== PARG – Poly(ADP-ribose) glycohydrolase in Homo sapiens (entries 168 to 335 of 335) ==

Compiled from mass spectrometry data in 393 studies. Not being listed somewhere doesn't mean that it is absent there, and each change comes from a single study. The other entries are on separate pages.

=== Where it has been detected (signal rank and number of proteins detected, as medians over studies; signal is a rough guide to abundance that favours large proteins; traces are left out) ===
SCaBER cells [no. 3400 of 5400 (1 study)]
PNT1A cells [no. 3400 of 5300 (1 study)]
H4 cells [no. 3400 of 5100 (1 study)]
lentoid bodies [no. 4400 of 8700 (1 study)]
BT-474 cells [no. 3700 of 6100 (3 studies, 2100 to 3900)]
EBC-1 cells [no. 4000 of 7100 (1 study)]
Ishikawa cells [no. 3900 of 6800 (1 study)]
white matter [no. 4000 of 6900 (1 study)]
MOLT-4 cells [no. 3400 of 5000 (1 study)]
HPAC cells [no. 3700 of 6100 (1 study)]
BE(2)-C cells [no. 3500 of 5400 (2 studies, 2100 to 4900)]
cultured cancer cells [no. 4400 of 8300 (1 study)]
telencephalic organoids [no. 3700 of 5900 (1 study)]
AML cells [no. 3800 of 6200 (2 studies, 3700 to 3800)]
GSC456 glioblastoma stem cells [no. 4000 of 7000 (1 study)]
MCF-7 cells [no. 4100 of 7200 (13 studies, middle half 3300 to 4300)]
iPSC-derived cardiac cells [no. 4000 of 6800 (1 study)]
Caco-2 cells (Homo sapiens with Severe acute respiratory syndrome coronavirus 2) [no. 4200 of 7400 (1 study)]
H460 cells [no. 4000 of 6500 (1 study)]
tonsil [no. 3500 of 5000 (1 study)]
glioblastoma cells [no. 4200 of 7200 (3 studies, 2100 to 4300)]
cerebral cortex [no. 3700 of 5500 (1 study)]
SW1463 cells [no. 4600 of 8600 (1 study)]
A2780 cells [no. 4400 of 7600 (2 studies, 4000 to 4800)]
organotypic epidermis [no. 4100 of 6700 (1 study)]
SW480 cells [no. 4600 of 8200 (4 studies, 3000 to 5200)]
MV4-11 cells [no. 4600 of 8400 (2 studies, 4400 to 4900)]
LNCaP AI cells [no. 4200 of 6700 (1 study)]
iPSC-derived retinal pigment epithelium [no. 4400 of 7600 (1 study)]
iPSC-derived cardiomyocytes [no. 4100 of 6500 (3 studies, 3900 to 5300)]
KM12 cells [no. 4200 of 6700 (1 study)]
OPM-2 cells [no. 4600 of 8100 (1 study)]
HCT-15 cells [no. 3700 of 5400 (1 study)]
melanoma cells [no. 4400 of 7400 (1 study)]
293T cells (Homo sapiens with Severe acute respiratory syndrome coronavirus 2) [no. 4500 of 7600 (1 study)]
SK-MEL-2 cells [no. 4200 of 6600 (1 study)]
Ewing sarcoma cells [no. 4400 of 7300 (1 study)]
SK-N-BE(2) cells [no. 4300 of 6800 (2 studies, 3700 to 4800)]
293T cells [no. 4500 of 7600 (1 study)]
U937 cells [no. 4400 of 7300 (1 study)]
iPSC-derived microglia [no. 4200 of 6500 (1 study)]
umbilical vein endothelial cells [no. 4100 of 6200 (2 studies, 4100 to 4200)]
HepG2 cells [no. 4800 of 8200 (8 studies, middle half 4400 to 5300)]
MCF10A cells [no. 4500 of 7300 (4 studies, 1000 to 4900)]
iPSC-derived neurons [no. 4800 of 8100 (3 studies, 2700 to 4800)]
HFFF2 cells [no. 4400 of 6700 (1 study)]
Calu-3 cells (Homo sapiens with Severe acute respiratory syndrome coronavirus 2) [no. 4600 of 7400 (3 studies, 4300 to 5000)]
SK-MEL-147 cells [no. 4800 of 8000 (1 study)]
MD55A3 cells [no. 4700 of 7700 (1 study)]
Ramos cells [no. 4400 of 6600 (3 studies, 2700 to 4400)]
iPSC-derived neural cells [no. 4900 of 8300 (1 study)]
neural progenitor cells [no. 4700 of 7500 (2 studies, 4300 to 5100)]
CD34+ hematopoietic stem/progenitor cells [no. 4600 of 7000 (1 study)]
1BR3-hTERT cells [no. 4700 of 7400 (1 study)]
LP-1 cells [no. 4900 of 8100 (1 study)]
HUVEC [no. 4500 of 6500 (3 studies, 3800 to 4500)]
gastric cancer cell lines [no. 4800 of 7500 (1 study)]
Calu-3 cells [no. 4800 of 7400 (2 studies, 4700 to 5000)]
BLM cells [no. 5000 of 7700 (1 study)]
H1299 cells [no. 4900 of 7500 (2 studies)]
placenta barrier model [no. 4800 of 7200 (1 study)]
H441 cells [no. 5000 of 7700 (2 studies)]
Huh7 cells (Homo sapiens with Severe acute respiratory syndrome coronavirus 2) [no. 5000 of 7600 (1 study)]
LPS141 cells [no. 5200 of 8200 (1 study)]
A-498 cells [no. 5000 of 7400 (1 study)]
medulloblastoma [no. 5300 of 8200 (1 study)]
KYSE-270 cells [no. 5300 of 8300 (1 study)]
cholangiocytes [no. 5100 of 7500 (1 study)]
medulloblastoma tumor [no. 5300 of 8300 (1 study)]
iPSC-derived astrocytes (Homo sapiens with JC polyomavirus) [no. 5100 of 7600 (1 study)]
NCI-H1975 cells [no. 5200 of 7900 (1 study)]
colon organoids [no. 5100 of 7500 (1 study)]
TT cells [no. 5300 of 8100 (1 study)]
A431 cells [no. 5400 of 7900 (1 study)]
mobilized peripheral blood CD34+ cells [no. 5600 of 8300 (1 study)]
iPSC-derived dopaminergic neurons [no. 6000 of 8800 (1 study)]
colorectal tumor [no. 6700 of 10000 (1 study)]
Merkel cell carcinoma xenograft tumor (Homo sapiens with Mus musculus) [no. 7200 of 11000 (1 study)]

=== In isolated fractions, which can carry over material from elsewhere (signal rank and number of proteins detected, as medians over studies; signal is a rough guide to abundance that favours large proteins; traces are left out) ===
fibroblasts, cytosol (Homo sapiens with Murine respirovirus) [no. 1700 of 5900 (1 study)]
fibroblasts, cytosol [no. 1700 of 6100 (1 study)]

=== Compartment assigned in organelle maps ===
nucleus [U2OS cells, Flp-In 293 cells, CFBE41o- cells]

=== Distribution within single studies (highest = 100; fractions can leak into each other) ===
T47D cells 100, HCC38 cells 88, HCC1143 cells 80, CAL-51 cells 77, down to MCF7 cells 57
COR-L24 cells 100, KYSE-270 cells 45, TT cells 42, SU.86.86 cells 17
SK-N-AS cells 100, Jurkat cells 80, HEK293T cells 76, CAL-33 cells 49
SW1990 cells 100, PANC-1 cells 95, MIA PaCa-2 cells 87, HPAC cells 68, down to Panc 10.05 cells 29

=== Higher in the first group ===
iPSC 201B7 vs parental dermal fibroblasts [human induced pluripotent stem cells 201B7 vs human dermal fibroblasts HDF1388 in culture]: 2.5x (n=3)
5 uM brequinar (7 days) vs DMSO [human PaTu-8902 pancreatic cancer cells]: 1.6x (n=3)
PC3 prostate cancer cells vs benign RWPE-1 cells, both in MEM [human PC3 prostate cancer cells vs human RWPE-1 benign prostate epithelial cells]: 2.2x (n=3)
SW620 vs SW480 cells [human SW620 colorectal adenocarcinoma cells vs human SW480 colorectal adenocarcinoma cells]: 1.5x (n=3)
Sertoli cell only syndrome vs obstructive azoospermia with normal spermatogenesis [formalin-fixed paraffin-embedded testis biopsies from men with azoospermia]: 3.8x (n=9)

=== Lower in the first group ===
PeS-9 (4 µM, 4 h) vs DMSO vehicle [human 22Rv1 prostate cancer cells]: 2.5x (n=3)
MRPS31 knockout vs wild type [human HEK293 cells]: 1.5x (n=4)
chronic heat stress 39 °C for 4 days vs 37 °C, wild type [human HEK293T cells]: 1.6x (n=3)
MG132 vs DMSO in cysteine-free medium [human HEK293T cells]: 1.8x (n=4)
induced hepatocytes vs iPSCs, both control [induced hepatocytes differentiated from human iPSCs in culture vs human induced pluripotent stem cells]: 2x (n=5)
Ngn2-induced neurons (18 days) vs hiPSCs [human hiPSC-derived Ngn2-induced neurons vs human hiPSCs]: 2.1x (n=2)
day 8 vs day 0 of neuronal differentiation [H9 human embryonic stem cells differentiating into induced neurons by NGN2 induction]: 1.6x (n=2)
day 10 vs day 0 of neuronal differentiation [H9 human embryonic stem cells differentiating into induced neurons by NGN2 induction]: 2.2x (n=2)
day 12 vs day 0 of neuronal differentiation [H9 human embryonic stem cells differentiating into induced neurons by NGN2 induction]: 1.6x (n=2)
day 7 of neuronal induction vs undifferentiated iPSCs [human iPSC-derived cells carrying doxycycline-inducible NGN2, cultured feeder-free]: 1.9x (n=3)
day 14 of neuronal induction vs undifferentiated iPSCs [human iPSC-derived cells carrying doxycycline-inducible NGN2, cultured feeder-free]: 1.7x (n=3)
day 60 vs day 5 of maturation, cTnC D65A mutant [human iPSC-derived cardiomyocytes]: 8.7x (n=3)
day 7 of neuronal differentiation vs undifferentiated iPSCs [human KOLF2.1J iPSCs differentiated into neurons in culture]: 2.4x (n=5)
day 10 of neuronal differentiation vs undifferentiated iPSCs [human KOLF2.1J iPSCs differentiated into neurons in culture]: 1.6x (n=5)
day 14 of neuronal differentiation vs undifferentiated iPSCs [human KOLF2.1J iPSCs differentiated into neurons in culture]: 1.7x (n=5)
day 21 of neuronal differentiation vs undifferentiated iPSCs [human KOLF2.1J iPSCs differentiated into neurons in culture]: 1.7x (n=5)
day 28 of neuronal differentiation vs undifferentiated iPSCs [human KOLF2.1J iPSCs differentiated into neurons in culture]: 1.6x (n=5)
day 5 vs day 0 of doxycycline-induced NGN3 differentiation [human NGN3-inducible iPSC-derived neurons (NGN3m line) differentiated in culture]: quantified only in Day 0 (n=3)
day 5 vs day 3 of doxycycline-induced NGN3 differentiation [human NGN3-inducible iPSC-derived neurons (NGN3m line) differentiated in culture]: quantified only in Day 3 (n=3)
day 7 of differentiation vs day 0 iPSCs [human Ff-I01 iPSCs differentiated into hepatocyte-like cells in 2D culture]: 2x (n=3)
day 9 of differentiation vs day 0 iPSCs [human Ff-I01 iPSCs differentiated into hepatocyte-like cells in 2D culture]: 1.6x (n=3)
day 11 of differentiation vs day 0 iPSCs [human Ff-I01 iPSCs differentiated into hepatocyte-like cells in 2D culture]: 2x (n=3)
day 13 of differentiation vs day 0 iPSCs [human Ff-I01 iPSCs differentiated into hepatocyte-like cells in 2D culture]: 2.6x (n=3); this study has 2 more such comparisons
apical-out suspension culture vs Matrigel culture, both in differentiation medium for 6 days [human jejunal enteroids derived from adult stem cells]: 3.4x (n=4)
day 15 of differentiation vs day 0, wild type [human LUHMES cells differentiated towards neurons in culture]: 2x (n=3)
radioresistant vs parental (radiosensitive) [human MDA-MB-231 triple-negative breast cancer cells]: 1.8x (n=3)
day 18 vs day 0 of neuronal induction, 3D culture [human ReNcell neural stem cells differentiated into neurons]: 1.4x (n=2)
differentiated vs undifferentiated, wild type [human SH-SY5Y neuroblastoma cells]: 2.1x (n=3)
FT671 vs DMSO, undifferentiated [human SH-SY5Y neuroblastoma cells]: 2.3x (n=3)
retinoic acid then retinoic acid plus TPA in 10% FBS for 6 days vs undifferentiated [human SH-SY5Y neuroblastoma cells]: 1.7x (n=3)
hypoxia vs normoxia, both at pH 6.4 [human SW1222 colorectal cancer cells]: 1.5x (n=3)

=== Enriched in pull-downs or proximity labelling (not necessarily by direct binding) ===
BirA-ADAR1 p110 vs BirA-GFP, untreated [BioID proximity-labeling pull-downs from human Flp-In T-REx 293 cells]: quantified only in p110 untreated (n=3)
BirA-ADAR1 p110 vs BirA-GFP, both poly(I:C) treated [BioID proximity-labeling pull-downs from human Flp-In T-REx 293 cells]: quantified only in p110 poly(I:C) (n=3)
BirA*-FLAG-HDLBP induced (doxycycline) vs uninduced, both with biotin [streptavidin pull-downs of biotinylated proteins from human HEK293 Flp-In T-REx cells carrying BirA*-FLAG-HDLBP]: quantified only in HDLBP BioID (n=2)
Af1521 beads vs empty beads, with wild-type PARP14 expressed [Af1521 macrodomain pull-downs from human HEK293T cells expressing YFP-PARP14 vs empty control-bead pull-downs from human HEK293T cells expressing YFP-PARP14]: 3.5x (n=5, technical repeats)
Af1521 beads vs empty beads, with macrodomain 1 mutant PARP14 expressed [Af1521 macrodomain pull-downs from human HEK293T cells expressing YFP-PARP14 vs empty control-bead pull-downs from human HEK293T cells expressing YFP-PARP14]: 3.5x (n=5, technical repeats)
anti-TOPBP1 pull-down vs control IgG pull-down [anti-TOPBP1 or control IgG pull-downs from human HEK293TN cells]: quantified only in TOPBP1 IP (n=9)
PARP1-GFP pull-down vs GFP alone, unirradiated [anti-GFP pull-downs from human U2OS (FRT) cells expressing GFP-tagged proteins]: 2.2x (n=4)

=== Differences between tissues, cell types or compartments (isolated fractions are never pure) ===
nucleus vs cytosol, resting cells [Homo sapiens CD4+ T cells]: 3.3x lower (n=3)
membrane/organelle fraction vs cytosol, resting cells [Homo sapiens CD4+ T cells]: 1.9x lower (n=3)
fibroblasts vs iPSCs [Homo sapiens]: 1.3x lower (n=3)
foreskin fibroblasts vs HS980 embryonic stem cells [Homo sapiens]: 1.4x lower (n=3)
HepG2 cells vs PH5CH hepatocytes [Homo sapiens]: 2x lower (n=3)
HLE cells vs PH5CH hepatocytes [Homo sapiens]: 1.9x lower (n=3)
HUVECs vs iPSCs [Homo sapiens]: 3.2x lower (n=3)

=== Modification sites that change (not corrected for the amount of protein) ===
S133 phosphorylation (Q86W56): 30 min anti-IgM stimulation vs unstimulated, both with DMSO solvent [human BL-2 Burkitt lymphoma cells]: 1.5x higher (n=2)
S133 phosphorylation (Q86W56): 10% serum (10 min) vs untreated [human BT-474 cells]: 3.3x lower (n=4)
S133 phosphorylation (Q86W56): 10% serum (10 min) vs untreated [human DLD-1 cells]: 1.9x lower (n=4)
S133 phosphorylation (Q86W56): cisplatin for 24 h vs untreated, V5 control cells [human OVCAR5 ovarian cancer cells]: 1.5x lower (n=4)
S133 phosphorylation (Q86W56): USP7 inhibitor (2 h) vs untreated [human retinal pigment epithelial cells]: 1.3x higher (n=3)
S133 phosphorylation (Q86W56): okadaic acid vs untreated [human retinal pigment epithelial cells]: 1.5x higher (n=3)
S133 phosphorylation (Q86W56): DYRK1B-SFB overexpression (doxycycline, 36 h) vs DYRK1B control line [human RPE1 epithelial cells]: 1.4x higher (n=2)
S133 phosphorylation (Q86W56): additional 10% serum (10 min) vs untreated [human SU-DHL-4 cells]: 6.3x lower (n=4)
S137 phosphorylation (Q86W56): 30 min anti-IgM stimulation vs unstimulated, both with DMSO solvent [human BL-2 Burkitt lymphoma cells]: 1.6x higher (n=2)
S137 phosphorylation (Q86W56): vvDD-IL2 vaccinia virus infection vs mock [human PANC-1 pancreatic carcinoma cells]: 1.4x lower (n=4)
S137 phosphorylation (Q86W56): MRTX1257 (24 h) vs DMSO [human SW837 colorectal cancer cells]: 1.4x lower (n=4)
S286 phosphorylation (Q86W56): 30 min anti-IgM stimulation vs unstimulated, both with DMSO solvent [human BL-2 Burkitt lymphoma cells]: 2.1x lower (n=2)
S286 phosphorylation (Q86W56): 10% serum (10 min) vs untreated [human BT-474 cells]: 4.3x lower (n=4)
S286 phosphorylation (Q86W56): 10% serum (10 min) vs untreated [human cardiac myocytes (HCM) in culture]: 1.8x lower (n=4)
S286 phosphorylation (Q86W56): 10% serum (10 min) vs untreated [human DLD-1 cells]: 3.7x lower (n=4)
S286 phosphorylation (Q86W56): cisplatin for 24 h vs untreated, V5-CT45 cells [human OVCAR5 ovarian cancer cells]: 1.9x lower (n=4)
S286 phosphorylation (Q86W56): DYRK1B-SFB overexpression (doxycycline, 36 h) vs DYRK1B control line [human RPE1 epithelial cells]: 2.1x higher (n=2)
S291 phosphorylation (Q86W56): 30 min anti-IgM stimulation vs unstimulated, both with DMSO solvent [human BL-2 Burkitt lymphoma cells]: 1.4x lower (n=2)
S291 phosphorylation (Q86W56): cisplatin for 24 h vs untreated, V5-CT45 cells [human OVCAR5 ovarian cancer cells]: 1.9x lower (n=4)
S298 phosphorylation (Q86W56): 30 min anti-IgM stimulation vs unstimulated, both with DMSO solvent [human BL-2 Burkitt lymphoma cells]: 1.9x higher (n=2)
S302 phosphorylation (Q86W56): 30 min anti-IgM stimulation vs unstimulated, both with DMSO solvent [human BL-2 Burkitt lymphoma cells]: 2.2x higher (n=2)
S302 phosphorylation (Q86W56): 10% serum (10 min) vs untreated [human HaCaT cells]: 4.2x higher (n=4)
S316 phosphorylation (Q86W56): 30 min anti-IgM stimulation vs unstimulated, both with DMSO solvent [human BL-2 Burkitt lymphoma cells]: 2.3x lower (n=2)
S316 phosphorylation (Q86W56): brigatinib (2.5 µM, 24 h) vs untreated [human OVCAR-8 ovarian cancer cells]: 1.7x higher (n=3)
S316 phosphorylation (Q86W56): 2 µM rosiglitazone vs solvent control [differentiated human SGBS adipocytes at day 12]: 3x higher (n=4)
S323 phosphorylation (Q86W56): 30 min anti-IgM stimulation vs unstimulated, both with DMSO solvent [human BL-2 Burkitt lymphoma cells]: 1.4x higher (n=2)
S375 phosphorylation (Q86W56): 10% serum (10 min) vs untreated [human DLD-1 cells]: 3.1x lower (n=4)
S448 phosphorylation (Q86W56): activation for 18 h vs unstimulated [human Jurkat T cells]: 1.9x higher (n=3)
S68 phosphorylation (Q86W56): cisplatin for 24 h vs untreated, V5 control cells [human OVCAR5 ovarian cancer cells]: 3.1x lower (n=4)
S68 phosphorylation (Q86W56): cisplatin for 24 h vs untreated, V5-CT45 cells [human OVCAR5 ovarian cancer cells]: 5.1x lower (n=4)
T139 phosphorylation (Q86W56): DYRK1B-SFB overexpression (doxycycline, 36 h) vs DYRK1B control line [human RPE1 epithelial cells]: 1.4x lower (n=2)
T199 phosphorylation (Q86W56): monkeypox virus infection (24 h) vs mock [human foreskin fibroblast HFF-1 cells]: 1.7x lower (n=5)
T322 phosphorylation (Q86W56): 30 min anti-IgM stimulation vs unstimulated, both with DMSO solvent [human BL-2 Burkitt lymphoma cells]: 2.2x lower (n=2)